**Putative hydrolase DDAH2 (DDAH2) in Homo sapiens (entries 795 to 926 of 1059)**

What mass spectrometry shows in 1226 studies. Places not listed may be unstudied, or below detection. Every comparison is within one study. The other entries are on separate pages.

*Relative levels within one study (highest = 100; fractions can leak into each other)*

- MDA-MB-157 cells 100, T47D cells 93, CAL-51 cells 67, HCC1419 cells 59, down to SUM149PT cells 33
- cortical neurons 100, neural progenitor cells 99, induced pluripotent stem cells 13
- embryoid bodies 100, foreskin fibroblasts 45, induced pluripotent stem cells 31
- induced pluripotent stem cells 100, HT-29 cells 85, RKO cells 32
- embryoid bodies 100, embryonic stem cells 50, foreskin fibroblasts 44
- UT-7 cells 100, RS4;11 cells 79, Kasumi-1 cells 74, ME-1 cells 74, down to PL-21 cells 2
- RPMI-7951 cells 100, SK-MEL-1 cells 93, SH-4 cells 82, G-361 cells 28, down to SK-MEL-3 cells 20
- COG-LL-355h cells 100, RPMI-8402 cells 70, MHH-CALL-4 cells 69, TMD5 cells 63, down to TANOUE cells 13
- COR-L24 cells 100, TT cells 95, SU.86.86 cells 33, KYSE-270 cells 15
- dorsal subventricular zone 100, lateral ganglionic eminence 74, medial ganglionic eminence 50, cerebral cortex 43, down to spinal cord 17
- fractions of trophectoderm stem cells: extracellular vesicles 100, whole 26
- SK-N-AS cells 100, Jurkat cells 35, CAL-33 cells 25, HEK293T cells 18
- adipocytes 100, white adipose tissue 73, stromal vascular fraction 42
- U2OS cells 100, RPE1 cells 63, HCT116 cells 18, HEK293T cells 14
- Hep3B cells 100, SNU-387 cells 69, Huh7 cells 39, HLE cells 37, down to HuH-6 cells 4
- MCF7 cells 100, NCI-H2030 cells 94, NCI-H1975 cells 38, K562 cells 33, down to A431 cells 5
- SW1990 cells 100, Panc 10.05 cells 51, AsPC-1 cells 49, PANC-1 cells 48, down to HPAC cells 11
- Jurkat cells 100, U2OS cells 66, LNCaP cells 23, MCF7 cells 18, down to K562 cells 2
- Hep3B cells 100, SNU-387 cells 68, Huh7 cells 39, HLE cells 37, down to Huh-6 cells 4
- NCI-H23 cells culture medium 100, NCI-H1975 cells culture medium 38, NCI-H1437 cells culture medium 18
- GIN8 cells membranes 100, GIN28 cells membranes 62, astrocytes membranes 59, GIN31 cells membranes 34
- KURAMOCHI cells 100, CaOV3 cells 87, OVSAHO cells 84, IGROV1 cells 54, down to ES-2 cells 6
- gastric tumor stroma 100, gastric tumor tissue immune cells 65, gastric tumor tissue 36
- fractions of neural stem cells: cytosol 100, whole 85, nucleus 31
- MOLM-16 cells 100, NOMO-1 cells 56, K562 cells 49
- BT-549 cells 100, MDA-MB-231 cells 59, MCF10A cells 2
- fractions of HEK293T cells: whole 100, microsomes 77, REEP5-positive ER membrane vesicles 23
- fractions of aorta: whole extract 100, anion exchange late peak 38, heparin cation exchange peak 24
- fractions of MDA-MB-231 cells: large extracellular vesicles 100, motile vesicles 70, blebbisomes 50, small extracellular vesicles 49

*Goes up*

- human 22Rv1 prostate cancer cells vs human RWPE-1 benign prostate epithelial cells | 22Rv1 prostate cancer cells vs benign RWPE-1 cells, both in MEM | 4.9x (n=3)
- human A375 melanoma cells | vemurafenib (24 h) vs untreated | 2.4x (n=3)
- human A431 epidermoid carcinoma cells | gefitinib (48 h) vs untreated, both with BCL6 siRNA | 1.3x (n=3)
- human A673 Ewing sarcoma cells with doxycycline-inducible EWSR1-FLI1 shRNA | doxycycline-induced EWSR1-FLI1 knockdown vs untreated | 2.9x (n=3)
- human ASC/TERT1 adipose-derived mesenchymal stem cells carrying an empty vector | osteogenic induction for 14 days vs growth medium (day 0), mock control cells | 4.6x (n=3)
- human ASC/TERT1 adipose-derived mesenchymal stem cells carrying a control shRNA vector | osteogenic induction for 14 days vs growth medium (day 0), control shRNA cells | 4.7x (n=3)
- human BT-549 breast cancer cells vs human MCF-10A breast epithelial cells | BT-549 triple-negative breast cancer cells vs non-tumorigenic MCF-10A cells | 44x (n=9)
- human C3A hepatocellular carcinoma cells | 3D culture vs 2D culture | 1.5x (n=3)
- human Calu-3 cells | SARS-CoV-2 infection (24 h) vs mock | 1.6x (n=3)
- human cerebral organoids derived from stem cells | day 25 vs day 0 of differentiation | 1.6x (n=4)
- human cerebral organoids derived from stem cells | day 43 vs day 0 of differentiation | 2.2x (n=4)
- human cerebral organoids derived from stem cells | day 70 vs day 0 of differentiation | 2.8x (n=4)
- human cerebral organoids derived from stem cells | day 120 vs day 0 of differentiation | 2.7x (n=4)
- cerebrospinal fluid from human patients | subarachnoid hemorrhage vs control | 1.4x (n=4)
- human CHLA-10 Ewing sarcoma cells with doxycycline-inducible EWSR1-FLI1 shRNA | doxycycline-induced EWSR1-FLI1 knockdown vs untreated | 1.7x (n=3)
- 10-week cortical organoids differentiated from human induced pluripotent stem cells vs human induced pluripotent stem cells (UCLiOO017-A-1 line) | cortical organoids (IDMA medium) vs undifferentiated iPSCs | 6.8x (n=3)
- 10-week cortical organoids differentiated from human induced pluripotent stem cells vs human induced pluripotent stem cells (UCLiOO017-A-1 line) | cortical organoids (BrainPhys medium) vs undifferentiated iPSCs | 3.3x (n=3)
- cultured human cells (FamC set) | Torin vs DMSO | 1.3x (n=4)
- normal human dermal fibroblasts cultured in vitro | conversion into adipocyte-like cells vs non-converted fibroblasts | 1.6x (n=6)
- human neural stem cells differentiated in culture for 14 days vs human neural stem cells in culture | 14 days of differentiation (PBS) vs undifferentiated | 1.9x (n=3)
- embryoid bodies differentiated from human hi12 iPSCs vs human hi12 induced pluripotent stem cells | embryoid bodies vs iPSCs | 2.8x (n=3)
- embryoid bodies differentiated from human H9 embryonic stem cells vs human H9 embryonic stem cells | embryoid body differentiation vs undifferentiated stem cells | 1.9x (n=3)
- human EW-3 Ewing sarcoma cells with doxycycline-inducible EWSR1-ERG shRNA | doxycycline-induced EWSR1-ERG knockdown vs untreated | 1.6x (n=3)
- human EW-7 Ewing sarcoma cells with doxycycline-inducible EWSR1-FLI1 shRNA | doxycycline-induced EWSR1-FLI1 knockdown vs untreated | 1.9x (n=3)
- laser-microdissected epithelial cells from human fallopian tube lesions and high-grade serous carcinoma | invasive carcinoma vs FOXJ1-negative epithelium | 1.6x (n=6)
- frontal cortex tissue homogenates from human donors | cerebral amyloid angiopathy vs non-demented controls (Braak 0-3) | 1.7x (n=5)
- synaptosomes from postmortem human frontal cortex | C9ORF72 frontotemporal dementia vs control | 1.7x (n=10)
- human HCC827 lung adenocarcinoma cells | gefitinib-resistant HCC827/GR vs parental HCC827 | 2x (n=3)
- human HCT116 colorectal cancer cells | CSC-enriched spheroids in serum-free 3D culture vs adherent parental cells in serum-containing medium | 2.5x (n=3)
- human HEK293 cells | MRPS27 knockout vs wild type | 1.5x (n=4)
- human HEK293T cells | chronic heat stress 39 °C for 4 days vs 37 °C, Hsp90α knockout | 1.9x (n=3)
- human HEK293T cells | chronic heat stress 39 °C for 1 day vs 37 °C, Hsp90β knockout | 1.5x (n=3)
- human HEK293T cells | chronic heat stress 39 °C for 4 days vs 37 °C, Hsp90β knockout | 1.9x (n=3)
- human HEK293T cells | NDUFA8 knockout vs wild type | 2.1x (n=3)
- human induced pluripotent stem cells undergoing hepatogenic differentiation | day 12 of hepatogenic differentiation vs day 0 undifferentiated | 3.1x (n=4)
- human induced pluripotent stem cells undergoing hepatogenic differentiation | day 12 of HC3X differentiation vs day 0 undifferentiated | 2.4x (n=4)
- human induced pluripotent stem cells undergoing hepatogenic differentiation | day 20 of HC3X differentiation vs day 0 undifferentiated | 1.9x (n=4)
- hepatic progenitor cells (day 9 of differentiation) derived from human embryonic stem cells | HNF4A DNA-binding domain deletion vs wild type, at day 9 | 1.8x (n=4)
- immature hepatocytes (day 16 of differentiation) derived from human embryonic stem cells | HNF4A DNA-binding domain deletion vs wild type, at day 16 | 2.4x (n=4)
- human HL-60 acute myeloid leukemia cells | venetoclax-azacitidine resistant subline vs parental | 3.9x (n=4)
- human HT-1080 fibrosarcoma cells | miR-940 overexpression vs control pre-miR transfection | 2.3x (n=4)
- human Huh7.5 hepatoma cells transduced with lentivirus | Zika virus infection vs mock, in empty-vector control cells | 1.8x (n=4)
- human Huh7.5 hepatoma cells transduced with lentivirus | dengue virus 2 infection vs mock, in empty-vector control cells | 1.6x (n=5)
- induced hepatocytes differentiated from human iPSCs in culture vs human induced pluripotent stem cells | induced hepatocytes vs iPSCs, both control | 3x (n=5)
- human hiPSC-derived Ngn2-induced neurons vs human hiPSCs | Ngn2-induced neurons (18 days) vs hiPSCs | 4.6x (n=2)
- human iPSC-derived NGN2-induced glutamatergic neurons | differentiation time point 10 vs time point 1 | 2.8x (n=2)
- H9 human embryonic stem cells differentiating into induced neurons by NGN2 induction | day 2 vs day 0 of neuronal differentiation | 1.3x (n=2)
- H9 human embryonic stem cells differentiating into induced neurons by NGN2 induction | day 4 vs day 0 of neuronal differentiation | 2.5x (n=2)
- H9 human embryonic stem cells differentiating into induced neurons by NGN2 induction | day 6 vs day 0 of neuronal differentiation | 3.9x (n=2)
- H9 human embryonic stem cells differentiating into induced neurons by NGN2 induction | day 8 vs day 0 of neuronal differentiation | 5.1x (n=2); this study has 2 more such comparisons
- human iPSC-derived NGN2-induced glial-free excitatory neurons (igNeurons) differentiated from iPSCs | 9 days of differentiation vs undifferentiated iPSCs | 8x (n=3)
- human iPSC-derived NGN2-induced glial-free excitatory neurons (igNeurons) differentiated from iPSCs | day 40 neurons vs undifferentiated iPSCs | 5.6x (n=3)
- human iPSC-derived cells carrying doxycycline-inducible NGN2, cultured feeder-free | day 7 of neuronal induction vs undifferentiated iPSCs | 8.2x (n=3)
- human iPSC-derived cells carrying doxycycline-inducible NGN2, cultured feeder-free | day 14 of neuronal induction vs undifferentiated iPSCs | 6.1x (n=3)
- human induced pluripotent stem cells differentiated into keratinocytes in culture | day 17 of differentiation vs day 0 | 2x (n=5)
- human KOLF2.1J iPSCs differentiated into neurons in culture | day 3 of neuronal differentiation vs undifferentiated iPSCs | 2.1x (n=5)
- human KOLF2.1J iPSCs differentiated into neurons in culture | day 7 of neuronal differentiation vs undifferentiated iPSCs | 6.4x (n=5)
- human KOLF2.1J iPSCs differentiated into neurons in culture | day 10 of neuronal differentiation vs undifferentiated iPSCs | 11x (n=5)
- human KOLF2.1J iPSCs differentiated into neurons in culture | day 14 of neuronal differentiation vs undifferentiated iPSCs | 11x (n=5); this study has 2 more such comparisons
- human NGN3-inducible iPSC-derived neurons (NGN3m line) differentiated in culture | day 3 vs day 0 of doxycycline-induced NGN3 differentiation | 1.8x (n=3)
- human NGN3-inducible iPSC-derived neurons (NGN3m line) differentiated in culture | day 5 vs day 0 of doxycycline-induced NGN3 differentiation | 4x (n=3)
- human NGN3-inducible iPSC-derived neurons (NGN3m line) differentiated in culture | day 5 vs day 3 of doxycycline-induced NGN3 differentiation | 2.2x (n=3)
- human Ff-I01 iPSCs differentiated into hepatocyte-like cells in 2D culture | day 4 of differentiation vs day 0 iPSCs | 1.7x (n=2)
- human Ff-I01 iPSCs differentiated into hepatocyte-like cells in 2D culture | day 9 of differentiation vs day 0 iPSCs | 1.8x (n=3)
- human Ff-I01 iPSCs differentiated into hepatocyte-like cells in 2D culture | day 11 of differentiation vs day 0 iPSCs | 1.6x (n=3)
- human jejunal enteroids derived from adult stem cells | basal-out suspension culture vs Matrigel culture, both in differentiation medium for 6 days | 1.9x (n=4)
- human jejunal enteroids derived from adult stem cells | apical-out suspension culture vs Matrigel culture, both in differentiation medium for 6 days | 1.8x (n=4)
- human K029A melanoma cells | pitavastatin (24 h) vs DMSO, in BRAF-inhibitor resistant cells | 1.4x (n=3)
- human K029A melanoma cells | chronic BRAF-inhibitor resistant vs parental, both DMSO-treated | 1.7x (n=3)
- chronically BRAF-inhibitor adapted human K029A melanoma cells | pitavastatin (24 h) vs DMSO, in LacZ-expressing cells | 1.7x (n=3)
- human K562 cells with SNORD127 gene inactivated | PMA vs untreated, in SNORD127-inactivated cells | 3x (n=3)
- human K562 cells with SNORD98 gene inactivated | PMA vs untreated, in SNORD98-inactivated cells | 2.6x (n=4)
- human K562 cells with SNORD91A gene inactivated | PMA vs untreated, in SNORD91A-inactivated cells | 3.3x (n=4)
- human K562 cells stably transduced with a lentiviral vector | LIN28A overexpression vs empty vector | 1.4x (n=3)
- kidney organoids differentiated from human induced pluripotent stem cells | day 34 vs day 22 of differentiation | 1.8x (n=3)
- immortalized human KM155C25 skeletal muscle satellite cells | differentiation day 4 (96 h) vs proliferating myoblasts (day -1) | 1.4x (n=3)
- RIPA-soluble protein fraction of human liver tissue | severe alcohol-related hepatitis vs healthy liver | 1.9x (n=11)
- RIPA-soluble protein fraction of human liver tissue | alcohol-related cirrhosis vs healthy liver | 1.6x (n=11)
- human LNCaP prostate cancer cells vs human RWPE-1 benign prostate epithelial cells | LNCaP prostate cancer cells vs benign RWPE-1 cells, both in MEM | 1.6x (n=3)
- human LNCaP cells grown in charcoal-stripped serum medium | 10 nM R1881 vs ethanol vehicle | 2.2x (n=3)
- human LUHMES cells differentiated towards neurons in culture | day 15 of differentiation vs day 0, wild type | 13x (n=3)
- monocyte-derived myeloid cells from healthy human blood donors vs monocytes from healthy human blood donors | M2 macrophages vs monocytes | 2.6x (n=3)
- human MCF10A cells | TGF-β1 (10 days) vs untreated | 1.8x (n=2)
- human MCF7 breast cancer cells | long-term estrogen-deprived (LTED) vs parental, both serum-starved and unstimulated | 1.8x (n=3)
- human MCF7 breast cancer cells | tamoxifen-resistant (TAMR) vs parental, both serum-starved and unstimulated | 2x (n=3)
- human MCF7 breast cancer cells | long-term estrogen-deprived (LTED) cells in their own estrogen-free medium vs parental cells in normal medium | 1.9x (n=3)
- human MCF7 breast cancer cells | tamoxifen-resistant (TAMR) cells with 4-hydroxytamoxifen vs parental cells in normal medium | 2x (n=3)
- human MCF7 breast cancer cells | long-term estrogen deprivation vs parental regular medium | 1.8x (n=3)
- human MDA-MB-231 triple-negative breast cancer cells | cisplatin-resistant vs cisplatin-sensitive | 1.9x (n=3)
- human MDA-MB-231 breast cancer cells | NEDD4 siRNA knockdown vs control siRNA | 1.3x (n=3)
- human MDA-MB-231 breast cancer cells vs human MCF-10A breast epithelial cells | MDA-MB-231 triple-negative breast cancer cells vs non-tumorigenic MCF-10A cells | 26x (n=9)
- WHO grade I meningioma tumour tissue from patients | formalin-fixed paraffin-embedded vs fresh frozen preservation | 1.5x (n=8)
- human MHH-ES-1 Ewing sarcoma cells with doxycycline-inducible EWSR1-FLI1 shRNA | doxycycline-induced EWSR1-FLI1 knockdown vs untreated | 1.9x (n=3)
- human MO3.13 oligodendroglial cell line | PMA (96 h) vs untreated | 1.5x (n=3)
- human iPSC-derived patterned motor neurons | differentiation time point 10 vs time point 1 | 4.1x (n=2)
- neural progenitor cells differentiated from human induced pluripotent stem cells vs human induced pluripotent stem cells | neural progenitor cells vs pluripotent stem cells | 7.9x (n=6)
- iPSC-derived neural stem cells from human donors | 3D neurosphere culture vs 2D monolayer culture | 2x (n=5)
- 3D neural stem cell spheroids derived from human SBAD2 iPSCs by neural induction vs human SBAD2 induced pluripotent stem cells | day 21 neural stem cells vs day 0 iPSCs | 12x (n=5)
- hSYN1::dTomato-positive cells FACS-sorted from telencephalic organoids grown from human H9 dual reporter stem cells | day 120 vs day 40 in hSYN1::dTomato+ neurons | 1.6x (n=3)
- human PANC-1 pancreatic cancer cells | RMC-7977 (168 h) vs DMSO | 1.5x (n=3)
- formalin-fixed paraffin-embedded pancreas tissue from people | pancreatoblastoma vs normal | 2.9x (n=9)
- formalin-fixed paraffin-embedded pancreas tissue from people | pancreatic ductal adenocarcinoma vs normal | 1.6x (n=9)
- human PC3 prostate cancer cells vs human RWPE-1 benign prostate epithelial cells | PC3 prostate cancer cells vs benign RWPE-1 cells, both in MEM | 8.1x (n=3)